Title: Polar metabolites in untreated Plasmodium falciparum 3D7-infected human red blood cells

Cultures of human red blood cells infected with the malaria parasite Plasmodium falciparum (strain 3D7) were washed and extracted in cold methanol. Polar metabolites were then measured by hydrophilic-interaction LC-MS in negative ion mode. These untreated cultures serve as the baseline for a screen in which infected cells are briefly exposed to candidate antimalarial compounds, so that each drug's metabolic signature can point to its target. The extract contains both host red-cell and parasite metabolites, and the medium is supplemented with hypoxanthine, which the parasite salvages for purine synthesis.

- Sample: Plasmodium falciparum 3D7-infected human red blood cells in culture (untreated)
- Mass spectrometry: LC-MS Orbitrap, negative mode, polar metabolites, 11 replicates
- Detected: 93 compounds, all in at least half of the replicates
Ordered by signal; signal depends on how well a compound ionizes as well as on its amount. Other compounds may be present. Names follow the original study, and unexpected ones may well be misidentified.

{"molecule": "Lactic acid", "seen_in": "11/11"}
{"molecule": "Malic acid", "seen_in": "11/11"}
{"molecule": "Glutathione disulfide", "seen_in": "11/11"}
{"molecule": "Succinic acid or Methylmalonic acid", "seen_in": "11/11"}
{"molecule": "N-Carbamoylaspartic acid", "seen_in": "11/11"}
{"molecule": "Pro-Asp", "seen_in": "11/11"}
{"molecule": "Glycerol 3-phosphate", "seen_in": "11/11"}
{"molecule": "3-Phosphoglyceric acid", "seen_in": "11/11"}
{"molecule": "Pyroglutamic acid", "seen_in": "11/11"}
{"molecule": "Cytidine", "seen_in": "11/11"}
{"molecule": "Pyruvic acid", "seen_in": "11/11"}
{"molecule": "ADP", "seen_in": "10/11"}
{"molecule": "myo-Inositol", "seen_in": "11/11"}
{"molecule": "2-Oxoglutaric acid", "seen_in": "11/11"}
{"molecule": "Fructose 1,6-bisphosphate", "seen_in": "11/11"}
{"molecule": "Gluconic acid", "seen_in": "11/11"}
{"molecule": "UDP-glucose", "seen_in": "11/11"}
{"molecule": "NAD+", "seen_in": "11/11"}
{"molecule": "UTP", "seen_in": "7/11"}
{"molecule": "UDP-N-acetylglucosamine", "seen_in": "11/11"}
{"molecule": "NADP+", "seen_in": "11/11"}
{"molecule": "UMP", "seen_in": "10/11"}
{"molecule": "Fumaric acid", "seen_in": "11/11"}
{"molecule": "Hypoxanthine", "seen_in": "11/11"}
{"molecule": "Glucose 6-phosphate", "seen_in": "7/11"}
{"molecule": "IMP", "seen_in": "11/11"}
{"molecule": "CDP-ethanolamine", "seen_in": "11/11"}
{"molecule": "UDP", "seen_in": "11/11"}
{"molecule": "Phosphoenolpyruvic acid", "seen_in": "11/11"}
{"molecule": "dGMP or AMP", "seen_in": "8/11"}
{"molecule": "6-Phosphogluconic acid", "seen_in": "11/11"}
{"molecule": "Phosphoserine", "seen_in": "11/11"}
{"molecule": "GMP", "seen_in": "11/11"}
{"molecule": "Pro-Glu", "seen_in": "11/11"}
{"molecule": "Citramalic acid", "seen_in": "11/11"}
{"molecule": "Sedoheptulose 1-phosphate or Sedoheptulose 7-phosphate", "seen_in": "11/11"}
{"molecule": "GABA", "seen_in": "11/11"}
{"molecule": "Glycerol 3-phosphate or Dihydroxyacetone phosphate", "seen_in": "9/11"}
{"molecule": "Orotic acid", "seen_in": "11/11"}
{"molecule": "N-Acetylglutamic acid", "seen_in": "11/11"}
{"molecule": "dTTP", "seen_in": "6/11"}
{"molecule": "Ribose phosphate", "seen_in": "8/11"}
{"molecule": "Dihydroorotic acid", "seen_in": "11/11"}
{"molecule": "Nicotinic acid", "seen_in": "11/11"}
{"molecule": "4-Pyridoxic acid", "seen_in": "10/11"}
{"molecule": "GDP", "seen_in": "8/11"}
{"molecule": "CDP", "seen_in": "10/11"}
{"molecule": "Inosine", "seen_in": "11/11"}
{"molecule": "Sedoheptulose bisphosphate", "seen_in": "7/11"}
{"molecule": "Pro-Glu-Glu", "seen_in": "11/11"}
{"molecule": "N-Acetylalanine", "seen_in": "11/11"}
{"molecule": "dTDP", "seen_in": "11/11"}
{"molecule": "Guanine", "seen_in": "11/11"}
{"molecule": "Pro-Val-Asn-Phe", "seen_in": "11/11"}
{"molecule": "NADPH", "seen_in": "11/11"}
{"molecule": "Octulose bisphosphate", "seen_in": "9/11"}
{"molecule": "GTP", "seen_in": "6/11"}
{"molecule": "Sarcosine or Alanine", "seen_in": "9/11"}
{"molecule": "dCTP", "seen_in": "6/11"}
{"molecule": "CMP", "seen_in": "10/11"}
{"molecule": "Aconitic acid", "seen_in": "10/11"}
{"molecule": "FAD", "seen_in": "11/11"}
{"molecule": "Glyceric acid", "seen_in": "9/11"}
{"molecule": "N-Acetylornithine", "seen_in": "11/11"}
{"molecule": "Guanosine", "seen_in": "11/11"}
{"molecule": "Octulose 8-phosphate or Octulose 1-phosphate", "seen_in": "10/11"}
{"molecule": "UDP-glucuronic acid", "seen_in": "9/11"}
{"molecule": "N-Acetylglucosamine 1-phosphate or N-Acetylglucosamine 6-phosphate", "seen_in": "10/11"}
{"molecule": "ADP-glucose", "seen_in": "11/11"}
{"molecule": "Acetyllysine", "seen_in": "11/11"}
{"molecule": "Leu-Asp", "seen_in": "10/11"}
{"molecule": "dCDP", "seen_in": "10/11"}
{"molecule": "NADH", "seen_in": "11/11"}
{"molecule": "XMP", "seen_in": "11/11"}
{"molecule": "Xanthosine", "seen_in": "11/11"}
{"molecule": "S-Adenosylhomocysteine", "seen_in": "11/11"}
{"molecule": "2-Dehydrogluconic acid", "seen_in": "7/11"}
{"molecule": "Deoxyribose phosphate", "seen_in": "10/11"}
{"molecule": "dTMP", "seen_in": "11/11"}
{"molecule": "Ornithine", "seen_in": "8/11"}
{"molecule": "dCMP", "seen_in": "8/11"}
{"molecule": "5'-Methylthioadenosine", "seen_in": "10/11"}
{"molecule": "N-Acetylglutamine", "seen_in": "11/11"}
{"molecule": "Uridine", "seen_in": "10/11"}
{"molecule": "Pro-Glu-Glu-Lys", "seen_in": "11/11"}
{"molecule": "dAMP", "seen_in": "9/11"}
{"molecule": "cAMP", "seen_in": "6/11"}
{"molecule": "Xanthine", "seen_in": "11/11"}
{"molecule": "dUTP", "seen_in": "8/11"}
{"molecule": "FMN", "seen_in": "9/11"}
{"molecule": "Thymidine", "seen_in": "6/11"}
{"molecule": "2-Oxo-4-methylthiobutanoic acid", "seen_in": "9/11"}
{"molecule": "Indole", "seen_in": "7/11"}

Lactic acid leads the list, which fits the blood-stage parasite's heavy reliance on glycolysis, and glycolytic intermediates such as 3-phosphoglycerate, fructose 1,6-bisphosphate and phosphoenolpyruvate are also prominent. N-carbamoylaspartate, dihydroorotate and orotate are detected; these are intermediates of de novo pyrimidine synthesis, which the parasite depends on because it cannot salvage pyrimidines. Short proline-containing peptides such as Pro-Asp and Pro-Glu may come from the parasite's digestion of host haemoglobin.